# Abasic site processing protein (MSMEG_1891), Mycolicibacterium smegmatis

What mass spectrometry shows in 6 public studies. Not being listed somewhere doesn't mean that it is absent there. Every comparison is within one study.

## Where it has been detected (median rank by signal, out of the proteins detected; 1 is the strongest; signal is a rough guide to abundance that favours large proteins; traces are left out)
- cultured cells [#1300 of 3200 (6 studies, 630 to 2100)]

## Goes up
- riboflavin supplementation vs none [Mycolicibacterium smegmatis wild-type cells grown to mid-log phase in 7H9 medium]: 1.6× (n=3)

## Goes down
- heat shock 45 °C for 3 h vs 37 °C, wild type [Mycolicibacterium smegmatis MC2 155 cultures grown in 7H9 medium]: 1.7× (n=3)